**Na+/H+ antiporter subunit E (PA1057), Pseudomonas aeruginosa [Q9I4R7]**

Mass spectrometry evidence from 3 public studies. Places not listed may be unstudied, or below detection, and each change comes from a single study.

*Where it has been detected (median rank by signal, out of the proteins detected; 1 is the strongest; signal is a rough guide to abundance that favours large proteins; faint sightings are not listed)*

- cultured cells (Pseudomonas aeruginosa with Pseudomonas phage WCHPA-P1): no. 1100 of 3400 (1 study)
- cultured cells: no. 2700 of 4100 (1 study)

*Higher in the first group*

- carbenicillin (4 h) vs untreated 4 h control [Pseudomonas aeruginosa clinical isolate LESB58 grown in cation-adjusted Mueller-Hinton broth]: 1.9x (n=4)